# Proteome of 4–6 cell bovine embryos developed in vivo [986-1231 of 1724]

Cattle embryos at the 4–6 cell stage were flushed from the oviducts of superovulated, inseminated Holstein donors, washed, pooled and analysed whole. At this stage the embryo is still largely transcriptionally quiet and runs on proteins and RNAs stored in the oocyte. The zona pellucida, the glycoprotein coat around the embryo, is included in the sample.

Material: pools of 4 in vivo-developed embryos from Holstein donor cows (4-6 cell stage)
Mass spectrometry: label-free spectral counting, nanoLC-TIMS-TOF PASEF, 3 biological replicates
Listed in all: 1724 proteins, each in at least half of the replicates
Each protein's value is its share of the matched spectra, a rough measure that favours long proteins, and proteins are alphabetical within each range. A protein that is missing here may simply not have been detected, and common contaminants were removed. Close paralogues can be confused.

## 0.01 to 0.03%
RRM domain-containing protein (A0A3Q1MP10); Alpha-1,4-N-acetylglucosaminyltransferase (A4GALT); Abl interactor 1 (ABI1); Medium-chain specific acyl-CoA dehydrogenase, mitochondrial (ACADM); Acyl-CoA synthetase long chain family member 4 (ACSL4); Beta-centractin (ACTR1B); Adhesion G protein-coupled receptor E5 (ADGRE5); Afadin, adherens junction formation factor (AFDN); Alkylglycerone-phosphate synthase (AGPS); 4-trimethylaminobutyraldehyde dehydrogenase (ALDH9A1); Protein AMBP (AMBP); Acidic leucine-rich nuclear phosphoprotein 32 family member A (ANP32A/ANP32B); Acidic (Leucine-rich) nuclear phosphoprotein 32 family, member E (ANP32E); Apoptosis inhibitor 5 (API5); ADP ribosylation factor 5 (ARF5); Arginase-2, mitochondrial (ARG2); ADP-ribosylation factor-like protein 2 (ARL2); Actin-related protein 2/3 complex subunit 1A (ARPC1A); Actin-related protein 2/3 complex subunit 5-like protein (ARPC5L); Phospholipid-transporting ATPase (ATP11C); V-type proton ATPase subunit E 1 (ATP6V1E1); Beta-2-microglobulin (B2M); BCL2-associated athanogene 6 (BAG6); 2-oxoisovalerate dehydrogenase subunit alpha, mitochondrial (BCKDHA).
Bleomycin hydrolase (BLMH); BCL2 interacting protein 1 (BNIP1); Carbonic anhydrase 2 (CA2); TIP120 domain-containing protein (CAND2); Adenylyl cyclase-associated protein 1 (CAP1); Cysteinyl-tRNA synthetase (CARS1); Carbonyl reductase [NADPH] 1 (CBR1); CCDC127 protein (CCDC127); Coiled-coil domain containing 134 (CCDC134); Cell division cycle associated 3 (CDCA3); CENP-V/GFA domain-containing protein (CENPV); Uncharacterized protein (CGREF1); Charged multivesicular body protein 2A (CHMP2A); Clathrin light chain A (CLTA); Cap-specific mRNA (nucleoside-2'-O-)-methyltransferase 1 (CMTR1); Cytosolic non-specific dipeptidase (CNDP2); Calponin-3 (CNN3); Canopy 2 homolog (Zebrafish) (CNPY2); Protein canopy homolog 4 (CNPY4); Ubiquinone biosynthesis O-methyltransferase, mitochondrial (COQ3); Casein kinase II subunit alpha' (CSNK2A2); Casein kinase II subunit beta (CSNK2B); Cystathionine gamma-lyase (CTH); Cathepsin B (CTSB).
CYB5B protein (CYB5B); Dolichyl-diphosphooligosaccharide--protein glycosyltransferase subunit DAD1 (DAD1); Dystroglycan 1 (DAG1); Aspartate--tRNA ligase, cytoplasmic (DARS1); DnaJ heat shock protein family (Hsp40) member C7 (DNAJC7); DnaJ heat shock protein family (Hsp40) member C9 (DNAJC9); Dynamin-2 (DNM2); Dolichol-phosphate mannosyltransferase subunit 3 (DPM3); D-aminoacyl-tRNA deacylase 1 (DTD1); Enhancer of mRNA-decapping protein 4 (EDC4); Eukaryotic translation elongation factor 1 epsilon 1 (EEF1E1); Eukaryotic translation initiation factor 2 subunit 1 (EIF2S1); Eukaryotic translation initiation factor 2 subunit 3 (EIF2S3); Eukaryotic translation initiation factor 3 subunit A (EIF3A); Eukaryotic translation initiation factor 3 subunit J (EIF3J); Eukaryotic initiation factor 4A-II (EIF4A2); Eukaryotic translation initiation factor 4E nuclear import factor 1 (EIF4ENIF1); Elongin-C (ELOC); EMD protein (EMD); Band 4.1-like protein 5 (EPB41L5); Epsin 1 (EPN1); Epidermal growth factor receptor pathway substrate 15 like 1 (EPS15L1); Endoplasmic reticulum-golgi intermediate compartment 1 (ERGIC1); Exo/endonuclease G (EXOG).
Clusterin (F1MWI1); (Bos taurus) 55 kDa protein (F6R4P6); Fatty acid-binding protein 5 (FABP5); Oxaloacetate tautomerase FAHD2A, mitochondrial (FAHD2A/FAHD2B); Phenylalanine--tRNA ligase (FARSA); F-box and WD repeat domain containing 11 (FBXW11); F-box/WD repeat-containing protein 7 (FBXW7); Peptidyl-prolyl cis-trans isomerase FKBP1A (FKBP1A); Glucose-6-phosphate 1-dehydrogenase (G6PD); Glutaryl-CoA dehydrogenase, mitochondrial (GCDH); Ganglioside-induced differentiation-associated protein 1 (GDAP1); Gap junction alpha-1 protein (GJA1); Guanylate kinase (GUK1); High density lipoprotein binding protein (HDLBP); Heterogeneous nuclear ribonucleoprotein A1 (HNRNPA1); Heterogeneous nuclear ribonucleoprotein D (HNRNPD); Heterogeneous nuclear ribonucleoprotein H1 (HNRNPH1); Heterogeneous nuclear ribonucleoprotein L (HNRNPL); Heterogeneous nuclear ribonucleoprotein R (HNRNPR); Heterogeneous nuclear ribonucleoprotein C (C1/C2) (HNRPC); Inactive hydroxysteroid dehydrogenase-like protein 1 (HSDL1); Heat shock protein family A (Hsp70) member 6 (HSPA6); Serine protease HTRA2, mitochondrial (HTRA2); Alpha-L-iduronidase (IDUA).
Insulin like growth factor 2 mRNA binding protein 2 (IGF2BP2); Insulin-like growth factor-binding protein 5 (IGFBP5); IST1 homolog (IST1); Inositol-3-phosphate synthase 1 (ISYNA1); Inter-alpha-trypsin inhibitor heavy chain H1 (ITIH1); Kinesin-like protein KIF20A (KIF20A); Importin subunit alpha (KPNA2); Glutathione S-transferase LANCL1 (LANCL1); Lecithin-cholesterol acyltransferase (LCAT); GAGE domain-containing protein (LOC100848555); Protein FAM151A (LOC615989); Lysophospholipid acyltransferase 5 (LPCAT3); LDL receptor related protein associated protein 1 (LRPAP1); U6 snRNA-associated Sm-like protein LSm2 (LSM2); Microtubule-associated protein RP/EB family member 2 (MAPRE2); DNA replication licensing factor MCM5 (MCM5); [F-actin]-monooxygenase MICAL1 (MICAL1); Macrophage migration inhibitory factor (MIF); Uncharacterized protein (MOSPD2); MAGUK p55 subfamily member 5 (MPP5); ATP synthase F(0) complex subunit 8 (MT-ATP8); Mitochondrial fission regulator 1-like (MTFR1L); Myosin heavy chain 14 (MYH14); Myosin IE (MYO1E).
Gamma-soluble NSF attachment protein (NAPG); Cytochrome c oxidase subunit NDUFA4 (NDUFA4); NADH dehydrogenase [ubiquinone] 1 alpha subcomplex assembly factor 3 (NDUFAF3); NADH dehydrogenase [ubiquinone] 1 beta subcomplex subunit 4 (NDUFB4); NADH dehydrogenase [ubiquinone] 1 beta subcomplex subunit 9 (NDUFB9); Na(+)/H(+) exchange regulatory cofactor NHE-RF1 (NHERF1); U8 snoRNA-decapping enzyme (NUDT16); Nucleoporin 54kDa (NUP54); Alpha-1-acid glycoprotein (ORM1); Oxysterol-binding protein (OSBPL8); Proliferation-associated 2G4 (PA2G4); AIR carboxylase (PAICS); Inactive serine protease PAMR1 (PAMR1); Pterin-4-alpha-carbinolamine dehydratase (PCBD1); Propionyl-CoA carboxylase beta chain, mitochondrial (PCCB); Peroxisomal biogenesis factor 3 (PEX3); Prefoldin subunit 1 (PFDN1); Prefoldin subunit 2 (PFDN2); Prefoldin subunit 5 (PFDN5); Prefoldin subunit 6 (PFDN6); 6-phosphogluconolactonase (PGLS); PGM2L1 protein (PGM2L1); Phosphatidylinositol 4-kinase type 2 (PI4K2A); GPI-anchor transamidase component PIGS (PIGS).
Phospholipase A2 (PLA2G4F); Plectin (PLEC); Pleckstrin homology and RhoGEF domain containing G1 (PLEKHG1); Phospholipid transfer protein (PLTP); Mitochondrial-processing peptidase subunit beta (PMPCB); Polynucleotide phosphorylase 1 (PNPT1); Serine/threonine-protein phosphatase PP1-beta catalytic subunit (PPP1CB); Serine/threonine-protein phosphatase 2A 55 kDa regulatory subunit B (PPP2R2A); Prominin 2 (PROM2); Proteasome subunit alpha type-6 (PSMA6); Proteasome subunit beta type-4 (PSMB4); 26S proteasome non-ATPase regulatory subunit 13 (PSMD13); 26S proteasome non-ATPase regulatory subunit 3 (PSMD3); 26S proteasome non-ATPase regulatory subunit 5 (PSMD5); IGK protein (Q05B55); Glutamine--tRNA ligase (QARS1); RAB2B, member RAS oncogene family (RAB2B); RAB32, member RAS oncogene family (RAB32); RAB35 protein (RAB35); RAB3A interacting protein (RAB3IP); Uncharacterized protein (RABGAP1); Ras-related C3 botulinum toxin substrate 1 (RAC1); RAD50 double strand break repair protein (RAD50); mRNA export factor (RAE1).
RNA binding motif protein 3 (RBM3); Radixin (RDX); Transforming protein RhoA (RHOA); Mitochondrial Rho GTPase 1 (RHOT1); 2-iminobutanoate/2-iminopropanoate deaminase (RIDA); Large ribosomal subunit protein eL15 (RPL15); Large ribosomal subunit protein eL19 (RPL19); Uncharacterized protein (RPL22); Large ribosomal subunit protein uL14 (RPL23); Large ribosomal subunit protein uL23 (RPL23A); Large ribosomal subunit protein uL24 (RPL26); Small ribosomal subunit protein eS10 (RPS10); Small ribosomal subunit protein uS17 (RPS11); Small ribosomal subunit protein eS28 (RPS28); Small ribosomal subunit protein eS1 (RPS3A); Small ribosomal subunit protein eS6 (RPS6); Ribosome binding protein 1 (RRBP1); Ribonucleoside-diphosphate reductase (RRM1); Reticulon (RTN1); Protein S100-G (S100G); N-terminal kinase-like protein (SCYL1); SEC63 homolog, protein translocation regulator (SEC63); Septin-7 (SEPTIN7); Serine incorporator 1 (SERINC1).
Serpin family B member 5 (SERPINB5); Sideroflexin-3 (SFXN3); SH3 domain binding protein 1 (SH3BP1); Shiftless antiviral inhibitor of ribosomal frameshifting protein homolog (SHFL); Monocarboxylate transporter 1 (SLC16A1); Neutral amino acid transporter B(0) (SLC1A5); Uncharacterized protein (SLC25A10); Solute carrier family 25 member 3 (SLC25A3); Solute carrier family 2, facilitated glucose transporter member 3 (SLC2A3); Anion exchange protein (SLC4A1); Non-specific serine/threonine protein kinase (SLK); Structural maintenance of chromosomes protein 3 (SMC3); Spondin 2 (SPON2); FACT complex subunit SSRP1 (SSRP1); ST3 beta-galactoside alpha-2,3-sialyltransferase 4 (ST3GAL4); Stathmin (STMN1); Syntaxin 3 (STX3); Transgelin-2 (TAGLN2); Threonine--tRNA ligase 1, cytoplasmic (TARS1); Very-long-chain enoyl-CoA reductase (TECR); Transforming growth factor-beta-induced protein ig-h3 (TGFBI); Metalloproteinase inhibitor 2 (TIMP2); Metalloproteinase inhibitor 3 (TIMP3); Transmembrane 9 superfamily member (TM9SF3).
Transmembrane protein 106A (TMEM106A); Transmembrane protein 120B (TMEM120B); Transmembrane protein 14C (TMEM14C); Transmembrane protein 168 (TMEM168); Transmembrane protein 63B (TMEM63B); Thymopoietin (TMPO); TMX3 protein (TMX3); Toll-interacting protein (TOLLIP); Tripeptidyl-peptidase 2 (TPP2); Trafficking protein particle complex 12 (TRAPPC12); Trafficking protein particle complex 8 (TRAPPC8); Tubulin tyrosine ligase like 12 (TTLL12); Gamma-tubulin complex component (TUBGCP2); Thioredoxin (TXN); Thioredoxin domain-containing protein 12 (TXNDC12); U2 snRNP auxiliary factor large subunit (U2AF2); Ubiquitin-conjugating enzyme E2 H (UBE2H); Ubiquitin protein ligase E3 component n-recognin 4 (UBR4); Ubiquinol-cytochrome c reductase complex assembly factor 2 (UQCC2); USE1-like protein (USE1); Ubiquitin carboxyl-terminal hydrolase 7 (USP7); UDP-glucuronate decarboxylase 1 (UXS1); Versican core protein (VCAN); VPS37C subunit of ESCRT-I (VPS37C).
Serine/threonine-protein kinase VRK1 (VRK1); Vacuolar protein sorting-associated protein VTA1 homolog (VTA1); Vesicle transport through interaction with t-SNAREs homolog 1B (VTI1B); WASH complex subunit 1 (WASHC1); WASH complex subunit 5 (WASHC5); Y-box-binding protein 1 (YBX1).